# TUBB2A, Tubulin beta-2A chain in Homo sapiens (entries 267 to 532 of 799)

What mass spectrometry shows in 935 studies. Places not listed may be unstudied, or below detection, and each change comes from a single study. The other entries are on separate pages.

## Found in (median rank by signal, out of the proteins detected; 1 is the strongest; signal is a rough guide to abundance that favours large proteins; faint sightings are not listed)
- HMy2.C1R cells: no. 970 of 7700 (1 study)
- interventricular septum: no. 820 of 5400 (1 study)
- ChiPS4 cells: no. 710 of 3900 (1 study)
- HGEK-16 gingival keratinocytes: no. 640 of 3100 (1 study)
- epithelium overlying fibroblastic foci: no. 580 of 2500 (1 study)
- OECM-1 cells: no. 950 of 6700 (1 study)
- sonicate fluid: no. 620 of 2700 (1 study)
- placental villi: no. 670 of 3200 (1 study)
- K562 cells: no. 940 of 6200 (17 studies, middle half 640 to 1600)
- HEK293 cells: no. 890 of 5500 (26 studies, middle half 170 to 1800)
- liver spheroids: no. 470 of 1500 (1 study)
- HFFF2 cells (Homo sapiens with Human betaherpesvirus 5): no. 1000 of 6800 (1 study)
- left ventricle myocardium: no. 650 of 2800 (1 study)
- gingival crevicular fluid (Homo sapiens with microbial community): no. 610 of 2500 (1 study)
- MD55A3 cells: no. 1100 of 7700 (1 study)
- umbilical artery: no. 280 of 500 (1 study)
- mature monocyte-derived dendritic cells (Homo sapiens with human herpesvirus 2): no. 770 of 3800 (1 study)
- carotid artery: no. 580 of 2200 (1 study)
- EBC-1 cells: no. 1100 of 7100 (1 study)
- embryonic stem cells: no. 1100 of 7100 (4 studies, 430 to 1300)
- nucleus pulposus: no. 370 of 830 (1 study)
- mature monocyte-derived dendritic cells: no. 790 of 3800 (1 study)
- coronary artery endothelial cells: no. 880 of 4700 (3 studies, 560 to 1700)
- inner annulus fibrosus: no. 410 of 970 (1 study)
- WM-266-4 cells: no. 650 of 2500 (1 study)
- Huh7 cells: no. 1100 of 6900 (9 studies, middle half 370 to 2400)
- PSN1 cells: no. 1200 of 8900 (1 study)
- podocytes: no. 680 of 2700 (2 studies, 160 to 1200)
- WM239A cells: no. 1100 of 7200 (1 study)
- pancreatic tumor: no. 950 of 5100 (4 studies, 120 to 3000)
- mature monocyte-derived dendritic cells (Homo sapiens with human herpesvirus 1): no. 830 of 3800 (1 study)
- monocyte-derived mature dendritic cells: no. 840 of 3900 (1 study)
- breast tumor: no. 870 of 4100 (7 studies, 18 to 2100)
- A549 cells: no. 1100 of 6300 (20 studies, middle half 490 to 1700)
- monocyte-derived mature dendritic cells (Homo sapiens with Human alphaherpesvirus 1): no. 860 of 3900 (1 study)
- liver microtissues: no. 500 of 1300 (1 study)
- skeletal muscle myotubes: no. 810 of 3400 (2 studies, 21 to 1600)
- colon: no. 830 of 3500 (4 studies, 100 to 2600)
- iPSC-derived macrophages: no. 940 of 4500 (4 studies, 310 to 2000)
- H4 cells: no. 1000 of 5100 (1 study)
- VL-17A cells: no. 1100 of 6100 (1 study)
- MRC-5 cells: no. 850 of 3600 (2 studies, 80 to 1600)
- tear fluid: no. 780 of 3000 (3 studies, 390 to 1500)
- HCT116 cells: no. 1100 of 5600 (20 studies, middle half 470 to 1500)
- H9 embryonic stem cells: no. 970 of 4600 (1 study)
- LX-2 cells: no. 1200 of 7300 (2 studies, 710 to 1700)
- T47D cells: no. 1100 of 5300 (4 studies, 300 to 4000)
- monocyte-derived mature dendritic cells (Homo sapiens with Human alphaherpesvirus 2): no. 900 of 3900 (1 study)
- Jurkat cells: no. 1200 of 6800 (9 studies, middle half 170 to 2600)
- D283 Med cells: no. 1400 of 9600 (1 study)
- pancreatic islets: no. 1100 of 5800 (2 studies, 170 to 2000)
- SK-N-SH cells (Homo sapiens with Severe acute respiratory syndrome coronavirus 2): no. 990 of 4600 (1 study)
- ovarian tumor: no. 1400 of 8900 (1 study)
- SK-MEL-2 cells: no. 1200 of 6600 (1 study)
- MCF-7 cells: no. 1100 of 5200 (18 studies, middle half 460 to 3200)
- HAP1 cells: no. 1200 of 7000 (7 studies, 400 to 4500)
- skeletal muscle: no. 750 of 2600 (12 studies, middle half 580 to 1100)
- HFF-1 cells (Homo sapiens with Human betaherpesvirus 5): no. 1100 of 5100 (1 study)
- SK-N-BE(2) cells: no. 1300 of 7600 (1 study)
- brain microvascular endothelial cells: no. 1100 of 4900 (5 studies, 520 to 1900)
- NCI-H1650 cells: no. 890 of 3300 (1 study)
- DLD-1 cells: no. 1000 of 4600 (7 studies, 69 to 2600)
- epidermal keratinocytes: no. 830 of 2900 (3 studies, 540 to 1500)
- HepG2 cells: no. 1200 of 6400 (16 studies, middle half 370 to 1800)
- U-87 MG cells: no. 1200 of 5700 (2 studies, 870 to 1400)
- MDA-MB-231 cells: no. 1100 of 4700 (27 studies, middle half 410 to 2400)
- OVCAR-3 cells: no. 1400 of 8700 (2 studies, 98 to 2800)
- SCaBER cells: no. 1100 of 5400 (1 study)
- NT2-D1 cells: no. 1100 of 5000 (1 study)
- A549 cells (Homo sapiens with Influenza A virus): no. 1300 of 7100 (4 studies, 1100 to 3900)
- fibroblasts (Homo sapiens with human cytomegalovirus): no. 1300 of 6600 (1 study)
- frontal lobe: no. 870 of 3000 (1 study)
- epidermis: no. 690 of 1800 (2 studies, 240 to 1100)
- NP/inner annulus fibrosus: no. 510 of 990 (1 study)
- iPSC-derived cardiac cells: no. 1300 of 6800 (1 study)
- blood platelets: no. 890 of 3000 (2 studies, 710 to 1100)
- bronchoalveolar lavage fluid: no. 1100 of 4600 (1 study)
- OV81.2 cells: no. 1400 of 7200 (1 study)
- A673 cells: no. 1300 of 5900 (2 studies, 390 to 2100)
- 786-O cells: no. 600 of 1400 (2 studies, 360 to 840)
- BEAS-2B cells: no. 1200 of 5100 (2 studies, 990 to 1400)
- placenta barrier model: no. 1400 of 7000 (1 study)
- low-grade serous ovarian carcinoma cell lines: no. 1200 of 5500 (1 study)
- coronary artery: no. 500 of 880 (1 study)
- cartilage chondrocytes: no. 930 of 3100 (1 study)
- OKF6/TERT1 cells: no. 1100 of 4100 (1 study)
- intestine: no. 820 of 2400 (2 studies, 370 to 1300)
- left atrial appendage: no. 810 of 2200 (1 study)
- ovary: no. 1000 of 3600 (2 studies, 84 to 2000)
- HFFF-TERT fibroblasts (Homo sapiens with Human betaherpesvirus 5): no. 1500 of 7000 (2 studies, 1400 to 1500)
- RKO cells: no. 1200 of 4700 (6 studies, 120 to 4400)
- H4 neuroglioma cells: no. 1000 of 3500 (1 study)
- WPMY-1 cells: no. 980 of 3100 (1 study)
- Caki-1 cells: no. 930 of 2800 (2 studies, 320 to 1500)
- 92-1 cells: no. 960 of 2900 (1 study)
- HT-1080 cells: no. 1500 of 6600 (4 studies, 290 to 3800)
- NCI-H2030 cells: no. 1400 of 5600 (2 studies, 310 to 2400)
- LNCaP cells: no. 1500 of 6600 (3 studies, 1300 to 2300)
- H226 cells: no. 1000 of 3100 (1 study)
- LPS141 cells: no. 1500 of 6600 (1 study)
- HEL cells: no. 1400 of 5500 (1 study)
- sural nerve: no. 580 of 920 (1 study)
- SK-MEL-28 cells: no. 1100 of 3100 (1 study)
- alveoli: no. 720 of 1400 (1 study)
- glioblastoma stem cells: no. 1100 of 3400 (1 study)
- kidney: no. 960 of 2500 (7 studies, 33 to 1600)
- PC-3 cells: no. 1400 of 5500 (6 studies, 750 to 2500)
- colon organoids: no. 1300 of 4800 (2 studies, 1200 to 1500)
- olfactory neuroepithelial cells: no. 1000 of 2900 (1 study)
- carotid atherosclerotic plaque: no. 790 of 1600 (1 study)
- intestinal epithelial cell monolayers: no. 1500 of 5500 (1 study)
- pericytes (Homo sapiens with Severe acute respiratory syndrome coronavirus 2): no. 1600 of 6500 (1 study)
- HFFF-TERT fibroblasts (Homo sapiens with human cytomegalovirus): no. 1500 of 5800 (1 study)
- macrophages: no. 1200 of 3600 (2 studies, 600 to 1800)
- MFM223 and MDA-MB-231 cells: no. 1700 of 6900 (1 study)
- bone marrow mesenchymal stem cells: no. 1300 of 4000 (1 study)
- RD cells: no. 1800 of 7700 (2 studies, 81 to 3400)
- ARPE-19 cells: no. 1600 of 6600 (2 studies, 1500 to 1800)
- A375R cells: no. 1500 of 5600 (1 study)
- kidney tubulointerstitium: no. 1700 of 6800 (1 study)
- lentoid bodies: no. 1900 of 8700 (1 study)
- prostate cancer cells: no. 1700 of 7100 (3 studies, 650 to 1800)
- muscle-tendon tissue: no. 1100 of 3000 (1 study)
- pericytes (Homo sapiens with Human immunodeficiency virus 1 with Severe acute respiratory syndrome coronavirus 2): no. 1700 of 6500 (1 study)
- pancreatic tumor stroma: no. 920 of 1900 (1 study)
- PEO1 cells: no. 1700 of 6300 (1 study)
- SW480 and SW620 cells: no. 1300 of 3700 (1 study)
- fibroblasts (Homo sapiens with Murine respirovirus): no. 1800 of 7300 (1 study)
- MRC-5 cells (Homo sapiens with Simian adenovirus Y25 with Severe acute respiratory syndrome coronavirus 2): no. 1700 of 5900 (1 study)
- HaCaT cells: no. 1900 of 7700 (2 studies, 610 to 3200)
- HFFF-TERT fibroblasts: no. 1800 of 6900 (2 studies, 1600 to 2100)
- intermediate monocytes: no. 1400 of 4100 (1 study)
- A375 cells: no. 1700 of 5800 (9 studies, middle half 1300 to 2500)
- soleus muscle: no. 1700 of 5800 (1 study)
- HFFF-TERT fibroblasts (Homo sapiens with Vaccinia virus): no. 1900 of 6900 (2 studies, 1600 to 2200)
- kidney organoids: no. 1500 of 4200 (1 study)
- KM12 cells: no. 1800 of 6700 (1 study)
- TIG-3 cells: no. 1800 of 6700 (1 study)
- lung: no. 1300 of 3200 (8 studies, middle half 420 to 2500)
- jejunal enterocytes: no. 1800 of 6200 (1 study)
- microglia: no. 2000 of 7200 (1 study)
- pancreatic duct-like organoids: no. 1700 of 5200 (2 studies, 1200 to 2100)
- teratoma: no. 1400 of 3400 (1 study)
- luminal progenitor cells: no. 1800 of 5800 (1 study)
- C3A cells: no. 1400 of 3400 (1 study)
- pericytes: no. 1900 of 6500 (1 study)
- dental pulp stem cells: no. 1600 of 4400 (1 study)
- SW1463 cells: no. 2200 of 8600 (1 study)
- SKOV3-IP1 cells: no. 1900 of 6300 (1 study)
- Huh7 cells (Homo sapiens with Poliovirus): no. 1000 of 1800 (1 study)
- A431 cells: no. 1900 of 6200 (2 studies, 1400 to 2400)
- Huh7 cells (Homo sapiens with Zika virus): no. 1000 of 1800 (1 study)
- myospheres: no. 1200 of 2500 (1 study)
- pancreatic stroma: no. 1100 of 2000 (1 study)
- pancreatic tumor epithelium: no. 1400 of 3200 (1 study)
- Caco-2 cells: no. 1700 of 4900 (6 studies, 770 to 2800)
- tumor: no. 2000 of 6200 (1 study)
- tumor pericytes: no. 1900 of 5600 (1 study)
- gastric cancer cell lines: no. 2200 of 7500 (1 study)
- colorectal adenoma: no. 1800 of 5200 (2 studies, 1700 to 1900)
- lung tumor: no. 1900 of 5700 (4 studies, 360 to 2400)
- iPSC-derived retinal pigment epithelium: no. 2200 of 7600 (1 study)
- IMR-90 cells: no. 2200 of 7500 (1 study)
- HepAD38 cells: no. 1700 of 4400 (1 study)
- left ventricle: no. 2000 of 6100 (2 studies, 1100 to 3000)
- MCF10A cells: no. 2100 of 6300 (7 studies, 43 to 3600)
- cultured breast cell line: no. 2200 of 6900 (1 study)
- astrocytes (Homo sapiens with Severe acute respiratory syndrome coronavirus 2): no. 2000 of 5600 (1 study)
- C-28/I2 cells: no. 1600 of 3800 (1 study)
- synovial fibroblasts: no. 1200 of 2200 (1 study)
- exocrine pancreas parenchyma: no. 1300 of 2500 (1 study)
- MV4-11 cells: no. 2400 of 8400 (2 studies, 220 to 4600)
- dermal microvascular endothelial cells: no. 2200 of 6700 (2 studies, 82 to 4300)
- iPSC-derived neural cells: no. 2400 of 8300 (1 study)
- iPSC-derived neuronal cells: no. 2400 of 7600 (1 study)
- aortic smooth muscle cells: no. 2000 of 5300 (1 study)
- Huh7 cells (Homo sapiens with Dengue virus): no. 1200 of 1800 (1 study)
- Huh7 cells (Homo sapiens with Severe acute respiratory syndrome coronavirus 2): no. 2400 of 7600 (1 study)
- internal thoracic artery endothelial cells: no. 1500 of 3000 (1 study)
- hTERT RPE-1 cells: no. 2500 of 7800 (2 studies, 480 to 4500)
- HLE-B3 cells: no. 2000 of 4600 (1 study)
- Flp-In T-REx 293 cells: no. 2600 of 8300 (1 study)
- colon goblet cells: no. 2400 of 6800 (1 study)
- right atrium: no. 2100 of 5200 (2 studies, 1500 to 2700)
- KM12SM cells: no. 2400 of 6700 (1 study)
- ascending colon: no. 1400 of 2300 (1 study)
- left atrium: no. 2200 of 5300 (1 study)
- Caco-2 cells (Homo sapiens with Severe acute respiratory syndrome coronavirus 2): no. 2100 of 5100 (4 studies, 1500 to 2400)
- Ramos cells: no. 2400 of 6600 (1 study)
- HPNE cells: no. 1500 of 2600 (2 studies, 14 to 3100)
- 293T cells (Homo sapiens with Severe acute respiratory syndrome coronavirus 2): no. 2600 of 7600 (1 study)
- mesangial cells: no. 2500 of 6800 (1 study)
- NBL-S cells: no. 1900 of 3900 (1 study)
- myocardium: no. 1600 of 2800 (1 study)
- 293T cells: no. 2700 of 7600 (1 study)
- OV231 cells: no. 2600 of 7200 (1 study)
- OMM2.3 cells: no. 1800 of 3300 (1 study)
- LM2 cells: no. 2700 of 7400 (1 study)
- enteroids: no. 2500 of 6300 (1 study)
- lung microvascular endothelial cells: no. 2100 of 4600 (1 study)
- iPSC-derived podocytes: no. 1900 of 3400 (1 study)
- proximal tubular epithelial cells: no. 2500 of 6400 (1 study)
- Calu-3 cells (Homo sapiens with Severe acute respiratory syndrome coronavirus 2): no. 2800 of 7400 (4 studies, 110 to 4400)
- endothelial cells: no. 2100 of 4300 (1 study)
- astrocytes (Homo sapiens with Human immunodeficiency virus 1 with Severe acute respiratory syndrome coronavirus 2): no. 2400 of 5600 (1 study)
- lymphoblastoid cells: no. 1700 of 2700 (1 study)
- HUVEC-CS cells: no. 2500 of 5900 (1 study)
- UM-UC-3 cells: no. 2400 of 5200 (1 study)
- ovarian carcinoma: no. 2200 of 4400 (1 study)
- A549 cells (Homo sapiens with Human adenovirus C serotype 5): no. 2500 of 5600 (1 study)
- patient-derived tumoroids: no. 2700 of 6600 (1 study)
- SW620 cells: no. 2800 of 6700 (4 studies, 660 to 5200)
- hepatic progenitor cells: no. 2000 of 3400 (1 study)
- spleen: no. 2000 of 3200 (1 study)
- HFF cells infected with parasites (Toxoplasma gondii with Homo sapiens): no. 2200 of 4000 (1 study)
- SNU-423 cells: no. 2900 of 6600 (1 study)
- HCC827 cells: no. 2400 of 4500 (2 studies, 43 to 4700)
- SUM159PT cells: no. 2700 of 6000 (4 studies, 1300 to 3500)
- KM12C cells: no. 2900 of 6800 (1 study)
- synovial membrane: no. 3000 of 7000 (1 study)
- SNU-C5 cells (Homo sapiens with Escherichia coli): no. 3400 of 9100 (1 study)
- foreskin fibroblasts: no. 2500 of 4900 (2 studies, 49 to 5000)
- jejunal mucosa: no. 2900 of 6400 (1 study)
- bladder cancer cell lines: no. 2500 of 4900 (1 study)
- Huh7 cells (Homo sapiens with SARS coronavirus): no. 2900 of 6500 (1 study)
- hepatic stellate cells: no. 2900 of 6400 (1 study)
- stem cell-derived cardiomyocyte aggregates: no. 2300 of 4000 (1 study)
- SK-N-SH cells (Homo sapiens with Japanese encephalitis virus): no. 2100 of 3200 (1 study)
- MDA-MB-468 cells: no. 2400 of 4000 (3 studies, 810 to 4100)
- RC-K8 cells: no. 3300 of 7800 (1 study)
- AML cells: no. 3100 of 6600 (1 study)
- SNU-C5 cells: no. 3400 of 8000 (1 study)
- Huh7 cells (Homo sapiens with MERS coronavirus): no. 3100 of 6900 (1 study)
- hepatocyte-like cells: no. 2200 of 3300 (1 study)
- 3D bone model: no. 2200 of 3300 (1 study)
- NLF cells: no. 2300 of 3600 (1 study)
- Burkitt lymphoma tumor: no. 2700 of 4900 (1 study)
- MDA-MB-231-LM2 cells: no. 2900 of 5600 (1 study)
- pancreatic stellate cells: no. 2500 of 4200 (1 study)
- embryoid bodies: no. 3400 of 7200 (1 study)
- tumor-associated macrophages: no. 2700 of 4700 (2 studies, 1500 to 3900)
- CD34+ hematopoietic stem/progenitor cells: no. 3400 of 7000 (1 study)
- LUHMES cells: no. 2800 of 4700 (2 studies, 2500 to 3000)
- liver sinusoidal endothelial cells: no. 3400 of 6800 (1 study)
- cancer-associated fibroblasts: no. 3300 of 6400 (1 study)
- HaCaT cells (Homo sapiens with Human alphaherpesvirus 1): no. 3100 of 5800 (1 study)
- kidney tubular epithelial cells: no. 4000 of 9200 (1 study)
- Calu-3 cells: no. 3700 of 7400 (2 studies, 3000 to 4400)
- kidney cortex: no. 3400 of 6200 (1 study)
- cultured cancer cells: no. 4000 of 8300 (1 study)
- THP-1 macrophages: no. 3100 of 4800 (3 studies, 180 to 3500)
- MCF7 and T47D cells: no. 4100 of 7400 (1 study)
- MEL202 R625G-DEG cells: no. 4200 of 7900 (1 study)
- Hep3B2.1-7 cells: no. 3900 of 6600 (1 study)
- peripheral blood mononuclear cells: no. 4200 of 6600 (1 study)
- jejunal enteroids: no. 4200 of 6700 (1 study)
- ovarian clear cell carcinoma cells: no. 4100 of 6100 (1 study)
- 1BR3-hTERT cells: no. 4700 of 7400 (1 study)
- BT-20 cells: no. 4900 of 8100 (1 study)
- A549 cells (Homo sapiens with Simian adenovirus Y25 with Severe acute respiratory syndrome coronavirus 2): no. 4400 of 6400 (1 study)
- KBM-7 cells: no. 5300 of 7500 (1 study)

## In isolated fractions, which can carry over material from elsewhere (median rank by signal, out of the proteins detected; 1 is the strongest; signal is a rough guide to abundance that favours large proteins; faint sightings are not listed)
- white matter, extracellular vesicles: no. 2 of 3500 (1 study)
- cerebral cortex, synaptoneurosomes: no. 6 of 5400 (1 study)
- hippocampus, extracellular vesicles: no. 3 of 870 (1 study)
- cerebral cortex, synaptosomes: no. 5 of 840 (1 study)
- brain white matter, myelin: no. 14 of 4600 (1 study)